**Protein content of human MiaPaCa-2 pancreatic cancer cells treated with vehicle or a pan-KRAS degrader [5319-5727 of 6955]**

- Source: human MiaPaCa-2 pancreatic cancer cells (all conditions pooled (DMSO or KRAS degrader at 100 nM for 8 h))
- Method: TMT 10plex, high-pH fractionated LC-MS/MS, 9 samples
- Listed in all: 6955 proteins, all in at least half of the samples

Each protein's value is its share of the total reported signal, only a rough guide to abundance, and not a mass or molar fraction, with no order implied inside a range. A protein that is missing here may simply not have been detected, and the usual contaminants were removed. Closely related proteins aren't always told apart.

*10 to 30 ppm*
gene name,description
ABCA2,ATP-binding cassette sub-family A member 2
ABHD17B,Alpha/beta hydrolase domain-containing protein 17B
ABHD5,1-acylglycerol-3-phosphate O-acyltransferase ABHD5
ABRAXAS1,BRCA1-A complex subunit Abraxas 1
ADD3,Gamma-adducin
ADPGK,ADP-dependent glucokinase
AGGF1,Angiogenic factor with G patch and FHA domains 1
AK6,Adenylate kinase isoenzyme 6
AKAP10,"A-kinase anchor protein 10, mitochondrial"
AKTIP,AKT-interacting protein
ANKRD13A,Ankyrin repeat domain-containing protein 13A
APBB1,Amyloid beta precursor protein binding family B member 1
APEX2,DNA-(apurinic or apyrimidinic site) endonuclease 2
APPL2,DCC-interacting protein 13-beta
ARHGAP27,Rho GTPase-activating protein 27
ARHGEF16,Rho guanine nucleotide exchange factor 16
ARSK,Arylsulfatase K
ASB9,Ankyrin repeat and SOCS box protein 9
ASCC1,Activating signal cointegrator 1 complex subunit 1
ASF1A,Histone chaperone ASF1A
ATF1,Cyclic AMP-dependent transcription factor ATF-1
ATG13,Autophagy-related protein 13
ATG2B,Autophagy-related protein 2 homolog B
ATG4A,Cysteine protease ATG4A
ATP9B,Probable phospholipid-transporting ATPase IIB
B3GLCT,"Beta-1,3-glucosyltransferase"
BARD1,BRCA1-associated RING domain protein 1
BCL2L1,Bcl-2-like protein 1
BCL7C,B-cell CLL/lymphoma 7 protein family member C
BCL9,B-cell CLL/lymphoma 9 protein
BCOR,BCL-6 corepressor
BDH2,Dehydrogenase/reductase SDR family member 6
BLTP2,Bridge-like lipid transfer protein family member 2
BORCS7,BLOC-1-related complex subunit 7
BRIP1,Fanconi anemia group J protein
BRPF1,Peregrin
BTBD1,BTB/POZ domain-containing protein 1
C1orf122,Uncharacterized protein C1orf122
C2orf49,Ashwin
C2orf69,Mitochondrial protein C2orf69
C2orf76,UPF0538 protein C2orf76
C8orf82,UPF0598 protein C8orf82
CAB39L,Calcium-binding protein 39-like
CAMK2B,Calcium/calmodulin-dependent protein kinase type II subunit beta
CAMK2D,Calcium/calmodulin-dependent protein kinase type II subunit delta
CAMKMT,Calmodulin-lysine N-methyltransferase
CAMLG,Guided entry of tail-anchored proteins factor CAMLG
CARHSP1,Calcium-regulated heat-stable protein 1
CASP10,Caspase-10
CASP8AP2,CASP8-associated protein 2
CBR4,3-oxoacyl-[acyl-carrier-protein] reductase
CCDC186,Coiled-coil domain-containing protein 186
CCM2,Cerebral cavernous malformations 2 protein
CD276,CD276 antigen
CD99L2,CD99 antigen-like protein 2
CDC37L1,Hsp90 co-chaperone Cdc37-like 1
CDC42EP3,Cdc42 effector protein 3
CDC7,Cell division cycle 7-related protein kinase
CDIPT,CDP-diacylglycerol--inositol 3-phosphatidyltransferase
CEBPB,CCAAT/enhancer-binding protein beta
CEP112,Centrosomal protein of 112 kDa
CEPT1,Choline/ethanolaminephosphotransferase 1
CERS4,Ceramide synthase 4
CHCHD10,"Coiled-coil-helix-coiled-coil-helix domain-containing protein 10, mitochondrial"
CHD3,Chromodomain-helicase-DNA-binding protein 3
CHKA,Choline kinase alpha
CHPF,Chondroitin sulfate synthase 2
CHTF18,Chromosome transmission fidelity protein 18 homolog
CIAO2B,Cytosolic iron-sulfur assembly component 2B
CIC,Protein capicua homolog
CLASRP,CLK4-associating serine/arginine rich protein
CLN3,Battenin
CLN5,Bis(monoacylglycero)phosphate synthase CLN5
COMMD1,COMM domain-containing protein 1
COMMD7,COMM domain-containing protein 7
COPRS,Coordinator of PRMT5 and differentiation stimulator
COX11,"Cytochrome c oxidase assembly protein COX11, mitochondrial"
CRTC2,CREB-regulated transcription coactivator 2
CUTC,Copper homeostasis protein cutC homolog
DCAF16,DDB1- and CUL4-associated factor 16
DCTN6,Dynactin subunit 6
DCUN1D3,DCN1-like protein 3
DDR1,Epithelial discoidin domain-containing receptor 1
DNASE2,Deoxyribonuclease-2-alpha
DNER,Delta and Notch-like epidermal growth factor-related receptor
DOCK5,Dedicator of cytokinesis protein 5
DOHH,Deoxyhypusine hydroxylase
DPY19L1,Protein C-mannosyl-transferase DPY19L1
DROSHA,Ribonuclease 3
DSC2,Desmocollin-2
DSCC1,Sister chromatid cohesion protein DCC1
DSG2,Desmoglein-2
EAPP,E2F-associated phosphoprotein
EGFL7,Epidermal growth factor-like protein 7
EML1,Echinoderm microtubule-associated protein-like 1
ENDOD1,Endonuclease domain-containing 1 protein
EOGT,EGF domain-specific O-linked N-acetylglucosamine transferase
ERF,ETS domain-containing transcription factor ERF
EXD2,Exonuclease 3'-5' domain-containing protein 2
FAM111A,Serine protease FAM111A
FAM118A,Protein FAM118A
FAM234A,Protein FAM234A
FAM53C,Protein FAM53C
FASTKD3,"FAST kinase domain-containing protein 3, mitochondrial"
FBXL6,F-box/LRR-repeat protein 6
FBXO21,F-box only protein 21
FBXO45,F-box/SPRY domain-containing protein 1
FBXW9,F-box/WD repeat-containing protein 9
FCSK,L-fucose kinase
FEZ2,Fasciculation and elongation protein zeta-2
FGD6,"FYVE, RhoGEF and PH domain-containing protein 6"
FLVCR1,Choline/ethanolamine transporter FLVCR1
FMNL1,Formin-like protein 1
FMNL3,Formin-like protein 3
FOXJ3,Forkhead box protein J3
FTSJ1,tRNA (cytidine(32)/guanosine(34)-2'-O)-methyltransferase
G6PC3,Glucose-6-phosphatase 3
GAN,Gigaxonin
GATAD1,GATA zinc finger domain-containing protein 1
GFOD2/GFOD1,Glucose-fructose oxidoreductase domain-containing protein 2
GFPT2,Glutamine--fructose-6-phosphate aminotransferase [isomerizing] 2
GLRX5,"Glutaredoxin-related protein 5, mitochondrial"
GNG12,Guanine nucleotide-binding protein G(I)/G(S)/G(O) subunit gamma-12
GPBP1L1,Vasculin-like protein 1
GPRC5C,G-protein coupled receptor family C group 5 member C
GSTCD,Glutathione S-transferase C-terminal domain-containing protein
GTSE1,G2 and S phase-expressed protein 1
HDDC3,"Guanosine-3',5'-bis(diphosphate) 3'-pyrophosphohydrolase MESH1"
HDHD3,Haloacid dehalogenase-like hydrolase domain-containing protein 3
HIKESHI,Protein Hikeshi
HMGCR,3-hydroxy-3-methylglutaryl-coenzyme A reductase
HOXB6,Homeobox protein Hox-B6
HOXB8,Homeobox protein Hox-B8
HPS5,BLOC-2 complex member HPS5
HSD3B7,3 beta-hydroxysteroid dehydrogenase type 7
HYCC2,Hyccin 2
ICE2,Little elongation complex subunit 2
ICMT,Protein-S-isoprenylcysteine O-methyltransferase
IFI16,Gamma-interferon-inducible protein 16
IFNAR1,Interferon alpha/beta receptor 1
IFT70B/IFT70A,Intraflagellar transport protein 70B
ING3,Inhibitor of growth protein 3
INSR,Insulin receptor
INTS15,Integrator complex subunit 15
ITFG1,T-cell immunomodulatory protein
ITM2B,Integral membrane protein 2B
ITPK1,Inositol-tetrakisphosphate 1-kinase
JAGN1,Protein jagunal homolog 1
KAT14,Cysteine-rich protein 2-binding protein
KAT6A,Histone acetyltransferase KAT6A
KATNAL1,Katanin p60 ATPase-containing subunit A-like 1
KCTD15,BTB/POZ domain-containing protein KCTD15
KDM1B,Lysine-specific histone demethylase 2
KDM4B,Lysine-specific demethylase 4B
KIAA1217,Sickle tail protein homolog
KIF16B,Kinesin-like protein KIF16B
KLC4,Kinesin light chain 4
KLF16,Krueppel-like factor 16
KLHL22,Kelch-like protein 22
LAPTM4A,Lysosomal-associated transmembrane protein 4A
LDB1,LIM domain-binding protein 1
LDLRAP1,Low density lipoprotein receptor adapter protein 1
LIAT1,Protein LIAT1
LMTK2,Serine/threonine-protein kinase LMTK2
LONRF2,LON peptidase N-terminal domain and RING finger protein 2
LYRM7,Complex III assembly factor LYRM7
LYSMD2,LysM and putative peptidoglycan-binding domain-containing protein 2
MAFG,Transcription factor MafG
MAP3K6,Mitogen-activated protein kinase kinase kinase 6
MAST2,Microtubule-associated serine/threonine-protein kinase 2
MCRIP2,MAPK regulated corepressor interacting protein 2
MCUR1,Mitochondrial calcium uniporter regulator 1
MEA1,Male-enhanced antigen 1
MEAF6,Chromatin modification-related protein MEAF6
MEAK7,MTOR-associated protein MEAK7
MED31,Mediator of RNA polymerase II transcription subunit 31
MEST,Mesoderm-specific transcript homolog protein
Mgu,Uroporphyrinogen-III synthase
MICOS10,MICOS complex subunit MIC10
MIEF1,Mitochondrial ribosome and complex I assembly factor AltMIEF1
MIGA1,Mitoguardin 1
MISP,Mitotic interactor and substrate of PLK1
MITD1,MIT domain-containing protein 1
MKNK2,MAP kinase-interacting serine/threonine-protein kinase 2
MKRN2,E3 ubiquitin-protein ligase makorin-2
MLX,Max-like protein X
MMAA,"Methylmalonic aciduria type A protein, mitochondrial"
MMACHC,Cyanocobalamin reductase / alkylcobalamin dealkylase
MMP3,Stromelysin-1
MOB2,MOB kinase activator 2
MOCS2,Molybdopterin synthase catalytic subunit
MON1B,Vacuolar fusion protein MON1 homolog B
MPC2,Mitochondrial pyruvate carrier 2
MPP1,55 kDa erythrocyte membrane protein
MPV17,Mitochondrial inner membrane protein Mpv17
MPV17L2,Mpv17-like protein 2
MRPL42,Large ribosomal subunit protein mL42
MRPL55,Large ribosomal subunit protein mL55
MRPS16,Small ribosomal subunit protein bS16m
MRPS24,Small ribosomal subunit protein uS3m
MT-ND1,NADH-ubiquinone oxidoreductase chain 1
MTFR1,Mitochondrial fission regulator 1
MTMR2,"Phosphatidylinositol-3,5-bisphosphate 3-phosphatase MTMR2"
MTMR9,Myotubularin-related protein 9
MYADM,Myeloid-associated differentiation marker
NAA20,N-alpha-acetyltransferase 20
NAB2,NGFI-A-binding protein 2
NAF1,H/ACA ribonucleoprotein complex non-core subunit NAF1
NAGA,Alpha-N-acetylgalactosaminidase
NCBP2AS2,Protein NCBP2AS2
NCKIPSD,NCK-interacting protein with SH3 domain
NCOA2,Nuclear receptor coactivator 2
NCOA6,Nuclear receptor coactivator 6
NDUFB1,NADH dehydrogenase [ubiquinone] 1 beta subcomplex subunit 1
NEDD4L,E3 ubiquitin-protein ligase NEDD4-like
NEK7,Serine/threonine-protein kinase Nek7
NHSL3,NHS-like protein 3
NME7,Nucleoside diphosphate kinase homolog 7
NOA1,Nitric oxide-associated protein 1
NOL3,Nucleolar protein 3
NR2C2,Nuclear receptor subfamily 2 group C member 2
NR2C2AP,Nuclear receptor 2C2-associated protein
NRDE2,Nuclear exosome regulator NRDE2
NSMCE1,Non-structural maintenance of chromosomes element 1 homolog
NUDT14,Uridine diphosphate glucose pyrophosphatase NUDT14
NUDT4/NUDT4B,Diphosphoinositol polyphosphate phosphohydrolase 2
NUDT6,Nucleoside diphosphate-linked moiety X motif 6
OBI1,ORC ubiquitin ligase 1
OGDHL,"2-oxoglutarate dehydrogenase-like, mitochondrial"
OGFRL1,Opioid growth factor receptor-like protein 1
ORMDL3,ORM1-like protein 3
OSBPL5,Oxysterol-binding protein-related protein 5
OTUD5,OTU domain-containing protein 5
PAGR1,PAXIP1-associated glutamate-rich protein 1
PAPOLG,Poly(A) polymerase gamma
PARVB,Beta-parvin
PATJ,InaD-like protein
PBX2,Pre-B-cell leukemia transcription factor 2
PCGF3,Polycomb group RING finger protein 3
PDE4DIP,Myomegalin
PDLIM2,PDZ and LIM domain protein 2
PET100,"Protein PET100 homolog, mitochondrial"
PGAP1,GPI inositol-deacylase
PGS1,"CDP-diacylglycerol--glycerol-3-phosphate 3-phosphatidyltransferase, mitochondrial"
PHAF1,Phagosome assembly factor 1
PHC3,Polyhomeotic-like protein 3
PHF20L1,PHD finger protein 20-like protein 1
PHF21A,PHD finger protein 21A
PIBF1,Progesterone-induced-blocking factor 1
PIK3CG,"Phosphatidylinositol 4,5-bisphosphate 3-kinase catalytic subunit gamma isoform"
PIK3R3,Phosphatidylinositol 3-kinase regulatory subunit gamma
PIP4K2A,Phosphatidylinositol 5-phosphate 4-kinase type-2 alpha
PIP4P1,"Type 1 phosphatidylinositol 4,5-bisphosphate 4-phosphatase"
PKMYT1,Membrane-associated tyrosine- and threonine-specific cdc2-inhibitory kinase
PKNOX1,Homeobox protein PKNOX1
PLCD3,"1-phosphatidylinositol 4,5-bisphosphate phosphodiesterase delta-3"
PLEKHA8/PLEKHA8P1,Pleckstrin homology domain-containing family A member 8
PLPP2,Phospholipid phosphatase 2
POLK,DNA polymerase kappa
POLR2F,"DNA-directed RNA polymerases I, II, and III subunit RPABC2"
POMK,Protein O-mannose kinase
POP7,Ribonuclease P protein subunit p20
PPP1R13B,Apoptosis-stimulating of p53 protein 1
PPP1R16A,Protein phosphatase 1 regulatory subunit 16A
PPP1R35,Protein phosphatase 1 regulatory subunit 35
PPP2R2D,Serine/threonine-protein phosphatase 2A 55 kDa regulatory subunit B delta isoform
PPP3CC,Serine/threonine-protein phosphatase 2B catalytic subunit gamma isoform
PPT2,Lysosomal thioesterase PPT2
PRAF2,PRA1 family protein 2
PRKD2,Serine/threonine-protein kinase D2
PROSER2,Proline and serine-rich protein 2
PRXL2C,Peroxiredoxin-like 2C
PSMB9,Proteasome subunit beta type-9
PSRC1,Proline/serine-rich coiled-coil protein 1
PTDSS2,Phosphatidylserine synthase 2
PTP4A1,Protein tyrosine phosphatase type IVA 1
PUDP,Pseudouridine-5'-phosphatase
PUS3,tRNA pseudouridine(38/39) synthase
RAB38,Ras-related protein Rab-38
RAB39A,Ras-related protein Rab-39A
RABAC1,Prenylated Rab acceptor protein 1
RABEPK,Rab9 effector protein with kelch motifs
RABL2B/RABL2A,Rab-like protein 2B
RAD1,Cell cycle checkpoint protein RAD1
RAD17,Cell cycle checkpoint protein RAD17
RAD51,DNA repair protein RAD51 homolog 1
RAP2A,Ras-related protein Rap-2a
RBSN,Rabenosyn-5
RC3H1,Roquin-1
RC3H2,Roquin-2
RCCD1,RCC1 domain-containing protein 1
RGS20,Regulator of G-protein signaling 20
RILPL1,RILP-like protein 1
RIMOC1,RAB7A-interacting MON1-CCZ1 complex subunit 1
RLIG1,RNA ligase 1
RMDN2,Regulator of microtubule dynamics protein 2
RNASEH1,Ribonuclease H1
RNF123,E3 ubiquitin-protein ligase RNF123
RNF126,E3 ubiquitin-protein ligase RNF126
RNPC3,RNA-binding region-containing protein 3
RPP25,Ribonuclease P protein subunit p25
RPS27L,Ribosomal protein eS27-like
RTKN,Rhotekin
S100A1,Protein S100-A1
SARAF,Store-operated calcium entry-associated regulatory factor
SAYSD1,SAYSvFN domain-containing protein 1
SCRN2,Secernin-2
SEC22A,Vesicle-trafficking protein SEC22a
SELENOF,Selenoprotein F
SEPTIN3,Neuronal-specific septin-3
SETD9,SET domain-containing protein 9
SEZ6L2,Seizure 6-like protein 2
SH3BP1,SH3 domain-binding protein 1
SHFL,Shiftless antiviral inhibitor of ribosomal frameshifting protein
SHQ1,Protein SHQ1 homolog
SIK3,Serine/threonine-protein kinase SIK3
SIX4,Homeobox protein SIX4
SKA2,Spindle and kinetochore-associated protein 2
SLC30A5,Proton-coupled zinc antiporter SLC30A5
SLC31A1,High affinity copper uptake protein 1
SLC35D1,Nucleotide sugar transporter SLC35D1
SLC35E1,Solute carrier family 35 member E1
SLC39A6,Zinc transporter ZIP6
SLF2,SMC5-SMC6 complex localization factor protein 2
SMIM12,Small integral membrane protein 12
SMTN,Smoothelin
SNCB,Beta-synuclein
SNRNP48,U11/U12 small nuclear ribonucleoprotein 48 kDa protein
SNX15,Sorting nexin-15
SNX18,Sorting nexin-18
SOCS6,Suppressor of cytokine signaling 6
SPICE1,Spindle and centriole-associated protein 1
SPRY2,Protein sprouty homolog 2
SPTBN2,"Spectrin beta chain, non-erythrocytic 2"
SRRM1,Serine/arginine repetitive matrix protein 1
SSH2,Protein phosphatase Slingshot homolog 2
STAMBPL1,AMSH-like protease
STIL,SCL-interrupting locus protein
STK11,Serine/threonine-protein kinase STK11
STK25,Serine/threonine-protein kinase 25
STK35,Serine/threonine-protein kinase 35
STK38L,Serine/threonine-protein kinase 38-like
STYX,Serine/threonine/tyrosine-interacting protein
SURF2,Surfeit locus protein 2
SYTL2,Synaptotagmin-like protein 2
TAF9B,Transcription initiation factor TFIID subunit 9B
TBC1D22A,TBC1 domain family member 22A
TCEA2,Transcription elongation factor A protein 2
TDRD7,Tudor domain-containing protein 7
TENT2,Poly(A) RNA polymerase GLD2
TFAP4,Transcription factor AP-4
TIMM17B,Mitochondrial import inner membrane translocase subunit Tim17-B
TIMM29,Mitochondrial import inner membrane translocase subunit Tim29
TIMP1,Metalloproteinase inhibitor 1
TJP3,Tight junction protein ZO-3
TMED3,Transmembrane emp24 domain-containing protein 3
TMEM104,Transmembrane protein 104
TMEM147,BOS complex subunit TMEM147
TMEM161A,Transmembrane protein 161A
TMEM177,Transmembrane protein 177
TMEM179B,Transmembrane protein 179B
TMEM185B/TMEM185A,Transmembrane protein 185B
TMEM201,Transmembrane protein 201
TMEM237,Transmembrane protein 237
TMEM40,Transmembrane protein 40
TOMM20,Mitochondrial import receptor subunit TOM20 homolog
TOMM5,Mitochondrial import receptor subunit TOM5 homolog
TRAF3IP1,TRAF3-interacting protein 1
TRAPPC2B/TRAPPC2,Trafficking protein particle complex subunit 2B
TRIM37,E3 ubiquitin-protein ligase TRIM37
TRIM41,E3 ubiquitin-protein ligase TRIM41
TSPAN1,Tetraspanin-1
TTC3,E3 ubiquitin-protein ligase TTC3
TTC5,Tetratricopeptide repeat protein 5
TYW3,tRNA wybutosine-synthesizing protein 3 homolog
UBA7,Ubiquitin-like modifier-activating enzyme 7
UBE2B,Ubiquitin-conjugating enzyme E2 B
UBE2J1,Ubiquitin-conjugating enzyme E2 J1
UBE2T,Ubiquitin-conjugating enzyme E2 T
UBN1,Ubinuclein-1
UFM1,Ubiquitin-fold modifier 1
UNK,RING finger protein unkempt homolog
URM1,Ubiquitin-related modifier 1
USF2,Upstream stimulatory factor 2
USP1,Ubiquitin carboxyl-terminal hydrolase 1
VAMP2,Vesicle-associated membrane protein 2
VPS37A,Vacuolar protein sorting-associated protein 37A
VPS37B,Vacuolar protein sorting-associated protein 37B
VPS72,Vacuolar protein sorting-associated protein 72 homolog
VSTM2L,V-set and transmembrane domain-containing protein 2-like protein
WASF1,Actin-binding protein WASF1
WDR20,WD repeat-containing protein 20
WDR7,WD repeat-containing protein 7
WDR73,Integrator complex assembly factor WDR73
WDR83,WD repeat domain-containing protein 83
WNK2,Serine/threonine-protein kinase WNK2
WWP2,NEDD4-like E3 ubiquitin-protein ligase WWP2
XDH,Xanthine dehydrogenase/oxidase
YAE1,Protein YAE1 homolog
ZBTB11,Zinc finger and BTB domain-containing protein 11
ZBTB38,Zinc finger and BTB domain-containing protein 38
ZCCHC17,Zinc finger CCHC domain-containing protein 17
ZFAND1,AN1-type zinc finger protein 1
ZFAND6,AN1-type zinc finger protein 6
ZFP91,E3 ubiquitin-protein ligase ZFP91
ZFYVE26,Zinc finger FYVE domain-containing protein 26
ZNF292,Zinc finger protein 292
ZNHIT1,Zinc finger HIT domain-containing protein 1
ZSWIM8,Zinc finger SWIM domain-containing protein 8